## Homo sapiens Elongin-B (ELOB) [Q15370] (entries 1 to 257 of 1028)

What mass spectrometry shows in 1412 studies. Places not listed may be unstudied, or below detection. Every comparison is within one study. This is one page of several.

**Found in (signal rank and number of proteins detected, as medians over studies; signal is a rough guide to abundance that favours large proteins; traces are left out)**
- MFM223 and MDA-MB-231 cells | #96 of 6900 (1 study)
- telencephalic organoids | #180 of 5900 (1 study)
- double-positive cells | #200 of 5800 (1 study)
- neurons | #240 of 5800 (1 study)
- H1299 cells | #330 of 7300 (3 studies, 280 to 820)
- OPM-2 cells | #350 of 8100 (1 study)
- iPSC-derived dopaminergic neurons | #370 of 8800 (1 study)
- iPSC-derived midbrain dopaminergic neurons | #360 of 6800 (2 studies, 250 to 480)
- QBI-293 cells | #380 of 7000 (1 study)
- PANC-1 and stellate cell co-culture | #220 of 2200 (1 study)
- patient-derived glioblastoma cells | #320 of 4100 (1 study)
- endothelial colony forming cells | #460 of 8300 (1 study)
- colon cancer cells | #410 of 6100 (1 study)
- NCI-H2030 cells | #390 of 5600 (2 studies, 210 to 570)
- leukemic stem/progenitor cells | #490 of 7800 (1 study)
- Panc-1 cells | #430 of 5600 (8 studies, middle half 380 to 620)
- HMEC-1 cells | #330 of 3300 (1 study)
- mobilized peripheral blood CD34+ cells | #540 of 8300 (1 study)
- LPS141 cells | #490 of 6600 (1 study)
- semen | #250 of 1800 (1 study)
- Merkel cell carcinoma xenograft tumor (Homo sapiens with Mus musculus) | #620 of 11000 (1 study)
- MAST109 cells | #580 of 8700 (1 study)
- GAMG cells | #520 of 7000 (2 studies, 460 to 570)
- lymphoma cell lines | #600 of 9100 (1 study)
- jejunal enteroids | #520 of 6700 (1 study)
- Mast97 cells | #620 of 8700 (1 study)
- 451Lu cells | #420 of 4000 (1 study)
- cultured adipocytes | #520 of 6000 (1 study)
- BEAS-2B cells | #480 of 5100 (2 studies, 280 to 690)
- LP-1 cells | #610 of 8100 (1 study)
- KCNR cells | #640 of 8700 (1 study)
- Flp-In 293 cells | #600 of 7700 (1 study)
- sperm | #400 of 3300 (8 studies, middle half 260 to 580)
- IMR-90 cells | #610 of 7500 (1 study)
- LNCaP AI cells | #580 of 6700 (1 study)
- pericytes (Homo sapiens with Severe acute respiratory syndrome coronavirus 2) | #570 of 6500 (1 study)
- neural progenitor cells | #540 of 5700 (5 studies, 160 to 1300)
- SK-BR-3 cells | #530 of 5600 (3 studies, 310 to 2000)
- stem cell-derived islets | #490 of 4700 (1 study)
- SK-OV-3 cells | #470 of 4400 (4 studies, 290 to 670)
- H1975 cells | #400 of 3000 (1 study)
- bone marrow mesenchymal progenitor cells | #430 of 3500 (1 study)
- liver metastasis | #620 of 7000 (1 study)
- A2780 cells | #590 of 6100 (4 studies, 280 to 750)
- TT cells | #690 of 8100 (1 study)
- 143B cells | #520 of 4500 (1 study)
- KMS-34 cells | #530 of 4700 (1 study)
- RCC4 cells | #620 of 6300 (1 study)
- neural stem cells | #720 of 8400 (2 studies, 360 to 1100)
- SW1463 cells | #730 of 8600 (1 study)
- liver endothelial cells | #720 of 8400 (1 study)
- blastocyst | #600 of 5800 (1 study)
- pericytes (Homo sapiens with Human immunodeficiency virus 1 with Severe acute respiratory syndrome coronavirus 2) | #640 of 6500 (1 study)
- MOLM-13 cells | #550 of 4800 (4 studies, 200 to 1100)
- OV81.2 cells | #680 of 7200 (1 study)
- HCT-15 cells | #620 of 5900 (2 studies, 150 to 1100)
- blood outgrowth endothelial cells | #740 of 8300 (1 study)
- SK-N-BE(2)-C cells | #560 of 4700 (1 study)
- SK-MEL-147 cells | #730 of 8000 (1 study)
- iPSC-derived cardiomyocyte differentiation culture | #540 of 4400 (1 study)
- RPMI-8226 cells | #570 of 4900 (3 studies, 500 to 830)
- cardiac endothelial cells | #760 of 8400 (1 study)
- EA.hy926 cells | #740 of 7900 (2 studies, 290 to 1200)
- OKF6/TERT1 cells | #540 of 4100 (1 study)
- monocyte-derived mature dendritic cells (Homo sapiens with Human alphaherpesvirus 1) | #520 of 3900 (1 study)
- dental pulp stem cells | #550 of 4400 (1 study)
- brain endothelial cells | #780 of 8500 (1 study)
- AC16 cells | #680 of 6500 (2 studies, 530 to 840)
- mature monocyte-derived dendritic cells (Homo sapiens with human herpesvirus 2) | #520 of 3800 (1 study)
- neuroblastoma cells | #410 of 2300 (2 studies, 260 to 560)
- LUHMES cells | #590 of 4700 (2 studies, 390 to 780)
- H1792 cells | #460 of 2900 (1 study)
- iPSC-derived retinal pigment epithelium | #760 of 7600 (1 study)
- monocyte-derived mature dendritic cells | #550 of 3900 (1 study)
- 293T cells (Homo sapiens with Severe acute respiratory syndrome coronavirus 2) | #770 of 7600 (1 study)
- KURAMOCHI cells | #640 of 5100 (1 study)
- T-ALL cells | #790 of 7500 (1 study)
- AC16 cells (Homo sapiens with Severe acute respiratory syndrome coronavirus 2) | #600 of 4400 (1 study)
- differentiated neural progenitor cells | #700 of 5900 (1 study)
- rectal cancer | #580 of 4000 (1 study)
- OVCAR-8 cells | #720 of 6000 (3 studies, 540 to 1600)
- HUVEC | #730 of 6300 (6 studies, 470 to 2300)
- EBC-1 cells | #660 of 5000 (2 studies, 520 to 790)
- lung endothelial cells | #860 of 8500 (1 study)
- gastric cancer cell lines | #810 of 7500 (1 study)
- SK-N-BE(2) cells | #760 of 6600 (2 studies, 540 to 980)
- kidney endothelial cells | #870 of 8500 (1 study)
- DU145 cells | #740 of 6200 (2 studies, 500 to 990)
- mature monocyte-derived dendritic cells (Homo sapiens with human herpesvirus 1) | #580 of 3800 (1 study)
- NCH82 cells | #480 of 2600 (1 study)
- H460 cells | #660 of 4800 (2 studies, 580 to 740)
- 2-cell embryo | #740 of 6100 (1 study)
- IGROV1 cells | #690 of 5200 (1 study)
- IMR-32 cells | #540 of 3200 (1 study)
- alveolar type 2 epithelial cells | #490 of 2600 (1 study)
- articular chondrocytes | #820 of 7200 (1 study)
- mature monocyte-derived dendritic cells | #590 of 3800 (1 study)
- skin organoid epidermis | #810 of 7100 (1 study)
- synovial fibroblasts | #620 of 4100 (2 studies, 420 to 820)
- NUGC cells | #460 of 2200 (1 study)
- germinal vesicle oocytes | #750 of 6000 (1 study)
- astrocytes (Homo sapiens with Severe acute respiratory syndrome coronavirus 2) | #720 of 5600 (1 study)
- microglia | #830 of 7200 (1 study)
- BLM cells | #860 of 7700 (1 study)
- OVCAR-3 cells | #840 of 7300 (3 studies, 840 to 1700)
- SF188 cells | #520 of 2800 (1 study)
- MV4-11 cells | #790 of 6300 (6 studies, 440 to 1600)
- WM239A cells | #840 of 7200 (1 study)
- kidney organoids | #620 of 3800 (2 studies, 500 to 740)
- LN-18 cells | #480 of 2300 (1 study)
- cortical organoids | #700 of 4800 (5 studies, 510 to 2200)
- monocyte-derived mature dendritic cells (Homo sapiens with Human alphaherpesvirus 2) | #630 of 3900 (1 study)
- ES-2 cells | #700 of 4800 (1 study)
- SU.86.86 cells | #900 of 7900 (1 study)
- RD cells | #880 of 7700 (2 studies, 720 to 1000)
- adipose-derived stem cells | #560 of 3100 (1 study)
- HEK293 cells | #740 of 5400 (53 studies, middle half 540 to 1200)
- teratoma | #590 of 3400 (1 study)
- A1847 cells | #670 of 4400 (1 study)
- SNU-387 cells | #810 of 6300 (2 studies, 630 to 980)
- QH cells | #600 of 3500 (1 study)
- A549 cells (Homo sapiens with Influenza A virus) | #860 of 7100 (4 studies, 670 to 2700)
- SIG-M5 cells | #780 of 5800 (1 study)
- A549-ACE2 cells (Homo sapiens with Severe acute respiratory syndrome-related coronavirus) | #770 of 5700 (1 study)
- SaOS-2 cells | #760 of 5400 (2 studies, 580 to 940)
- Jurkat cells | #800 of 5900 (18 studies, middle half 670 to 910)
- KARPAS-45 cells | #600 of 3400 (1 study)
- OMM2.5 cells | #610 of 3400 (1 study)
- U1 cells (Homo sapiens with Human immunodeficiency virus 1) | #840 of 6400 (1 study)
- K562 cells | #810 of 5900 (23 studies, middle half 680 to 1100)
- aortic smooth muscle cells | #760 of 5300 (1 study)
- NT2 cells | #820 of 6100 (2 studies, 600 to 1000)
- PL45 cells | #530 of 2500 (1 study)
- A549 cells | #840 of 6200 (29 studies, middle half 650 to 1100)
- medulloblastoma tumor | #960 of 8300 (1 study)
- bone marrow mesenchymal stromal cells | #740 of 4800 (2 studies, 670 to 810)
- SH-SY5Y cells | #910 of 7300 (14 studies, middle half 730 to 1100)
- aortic endothelial cells | #840 of 6100 (2 studies, 780 to 890)
- iPSC-derived midbrain progenitor cells | #870 of 6700 (1 study)
- interventricular septum | #790 of 5400 (1 study)
- OMM2.3 cells | #610 of 3300 (1 study)
- Huh7 xenograft tumor (Homo sapiens with Mus musculus) | #710 of 4400 (1 study)
- cardiac organoids | #780 of 5200 (2 studies, 480 to 1100)
- induced neurons | #830 of 5900 (5 studies, 360 to 3000)
- HCT116 cells | #760 of 4900 (33 studies, middle half 670 to 1000)
- activated CD4+ T cells | #640 of 3400 (1 study)
- SKOV3-IP1 cells | #870 of 6300 (1 study)
- KYSE-270 cells | #1000 of 8300 (1 study)
- SGBS preadipocytes | #560 of 2600 (1 study)
- cerebral organoids | #830 of 5700 (8 studies, middle half 710 to 970)
- RKO cells | #820 of 5600 (8 studies, middle half 670 to 1000)
- coronary artery endothelial cells | #700 of 3900 (4 studies, 610 to 1300)
- HK-2 cells (Homo sapiens with Severe acute respiratory syndrome coronavirus 2) | #740 of 4300 (1 study)
- MM.1S cells | #840 of 5600 (8 studies, middle half 600 to 1200)
- testis | #860 of 5700 (1 study)
- AsPC-1 cells | #720 of 4000 (3 studies, 620 to 760)
- bone marrow plasma cells | #800 of 4900 (2 studies, 500 to 1100)
- 1321N1 cells | #1200 of 11000 (1 study)
- PL-21 cells | #860 of 5700 (1 study)
- A431 cells | #900 of 6200 (4 studies, 680 to 1900)
- Caki-2 cells | #660 of 3300 (1 study)
- 293T cells | #840 of 5400 (2 studies, 770 to 920)
- HEK293 Flp-In cells | #1100 of 8400 (1 study)
- BE(2)-C cells | #850 of 5400 (2 studies, 730 to 970)
- 22Rv1 cells | #820 of 5100 (8 studies, middle half 660 to 1000)
- JHOC-5 cells | #950 of 6900 (2 studies, 610 to 1300)
- Huh7 cells | #960 of 7000 (12 studies, middle half 860 to 1400)
- monocyte-derived macrophages | #820 of 5000 (8 studies, middle half 760 to 960)
- lung adenocarcinoma cells | #980 of 7100 (2 studies, 960 to 1000)
- MCF7 cells | #790 of 4600 (31 studies, middle half 560 to 1300)
- HMC3 cells | #1000 of 8100 (2 studies, 920 to 1200)
- HT-29 cells | #980 of 7100 (6 studies, 840 to 2000)
- CD8+ CAR-T cells | #930 of 6400 (1 study)
- valve interstitial cells | #1000 of 7600 (1 study)
- ACHN cells | #680 of 3400 (1 study)
- OCI cells | #630 of 2900 (1 study)
- NCI-H23 cells | #870 of 5400 (2 studies, 840 to 890)
- SeAx cells | #690 of 3500 (1 study)
- induced regulatory T cells | #700 of 3500 (1 study)
- testicular peritubular cells | #600 of 2600 (2 studies, 540 to 650)
- HPDE cells | #590 of 2500 (1 study)
- intrahepatic cholangiocarcinoma cell lines | #610 of 2700 (1 study)
- HFE cells | #480 of 1700 (1 study)
- Ewing sarcoma cells | #1000 of 7300 (1 study)
- PC-3 cells | #950 of 6400 (9 studies, middle half 600 to 1400)
- Mono-Mac-6 cells | #920 of 6000 (1 study)
- DAOY cells | #910 of 5900 (2 studies, 600 to 1200)
- tumor pericytes | #890 of 5600 (1 study)
- A375 cells | #890 of 5600 (16 studies, middle half 620 to 1100)
- T-REx-293 cells | #1000 of 7100 (2 studies, 740 to 1300)
- U251 cells | #880 of 5400 (3 studies, 480 to 970)
- right atrium | #870 of 5200 (2 studies, 770 to 970)
- HPAF-II cells | #740 of 3800 (2 studies, 560 to 920)
- MCF7 and T47D cells | #1000 of 7400 (1 study)
- RS4;11 cells | #920 of 5800 (1 study)
- SK-MEL-28 cells | #1000 of 7000 (2 studies, 900 to 1100)
- HEK293T cells | #880 of 5300 (45 studies, middle half 600 to 1100)
- SK-N-BE(2) cells (Homo sapiens with Human alphaherpesvirus 3) | #900 of 5600 (1 study)
- T47D cells | #790 of 4300 (8 studies, middle half 750 to 1000)
- left ventricle | #860 of 5000 (5 studies, 680 to 2800)
- frontal lobe | #660 of 3000 (1 study)
- SUP-T1 cells | #630 of 2700 (2 studies, 390 to 870)
- A-498 cells | #890 of 5300 (2 studies, 760 to 1000)
- glioma stem cells | #1100 of 8500 (2 studies, 590 to 1700)
- reticulocytes | #420 of 1200 (1 study)
- Calu-3 cells (Homo sapiens with Severe acute respiratory syndrome coronavirus 2) | #1100 of 7400 (4 studies, 860 to 1600)
- U-87 MG cells | #1100 of 7400 (3 studies, 580 to 1500)
- coronary artery smooth muscle cells | #740 of 3600 (2 studies, 580 to 890)
- SKM-1 cells | #950 of 6000 (1 study)
- SW1990 cells | #1000 of 7000 (1 study)
- Caki-1 cells | #710 of 3400 (1 study)
- tumor interstitial fluid | #580 of 2200 (1 study)
- SK-N-SH cells (Homo sapiens with Severe acute respiratory syndrome coronavirus 2) | #840 of 4600 (1 study)
- OCI-AML2 cells | #900 of 5200 (2 studies, 590 to 1200)
- umbilical vein endothelial cells | #790 of 4100 (6 studies, 600 to 1000)
- iPSC-derived podocytes | #720 of 3400 (1 study)
- HCC1937 cells | #790 of 4100 (1 study)
- neutrophils | #690 of 3100 (4 studies, 410 to 880)
- circulating osteoprogenitor cells | #660 of 2900 (1 study)
- CaOV3 cells | #880 of 5000 (1 study)
- cultured cancer cells | #1100 of 8300 (1 study)
- MD55A3 cells | #1100 of 7700 (1 study)
- H1688 cells | #580 of 2200 (1 study)
- Calu-3 cells | #1100 of 7400 (2 studies, 830 to 1300)
- EOL-1 cells | #960 of 5900 (1 study)
- white matter | #750 of 3600 (3 studies, 590 to 3200)
- MEG-01 cells | #1100 of 7300 (2 studies, 840 to 1300)
- HEL cells | #930 of 5500 (1 study)
- left atrium | #910 of 5300 (1 study)
- pancreatic tumor | #1100 of 7600 (3 studies, 590 to 1300)
- BJ-5ta cells | #1000 of 6400 (1 study)
- HBEC3-KT cells | #860 of 4600 (1 study)
- NCI-H1975 cells | #940 of 5500 (2 studies, 720 to 1200)
- UT-7 cells | #970 of 5900 (1 study)
- brainstem organoids | #700 of 3000 (1 study)
- OCI-AML3 cells | #840 of 4300 (3 studies, 780 to 1100)
- Huh-7 Lunet cells | #660 of 2700 (1 study)
- astrocytes (Homo sapiens with Human immunodeficiency virus 1 with Severe acute respiratory syndrome coronavirus 2) | #960 of 5600 (1 study)
- SD-1 cells | #970 of 5700 (1 study)
- 2102Ep cells | #730 of 3200 (1 study)
- SW620 cells | #1000 of 6500 (5 studies, 830 to 2400)
- OE33 cells | #870 of 4600 (2 studies, 800 to 940)
- N/TERT keratinocytes | #890 of 4700 (1 study)
- embryonic stem cells | #1100 of 7200 (5 studies, 270 to 2300)
- MM6 cells | #1000 of 5900 (1 study)
- mammary epithelial and breast cancer cell lines | #850 of 4300 (1 study)
- endometrium | #820 of 4000 (1 study)
- SW480 cells | #1100 of 6500 (9 studies, middle half 920 to 1700)
- A549-ACE2 cells | #990 of 5700 (3 studies, 720 to 1600)
- U2OS cells | #930 of 5000 (19 studies, middle half 600 to 1700)
- PeTa cells | #800 of 3700 (1 study)
- PC-3 and PC-3M cells | #680 of 2600 (1 study)
- SUIT-2 cells | #630 of 2300 (2 studies, 620 to 640)
- Panc 10.05 cells | #980 of 5500 (1 study)
- synovial membrane | #1100 of 7000 (1 study)
- jejunal enterocytes | #1000 of 6200 (1 study)
- CD4+ CAR-T cells | #950 of 5100 (1 study)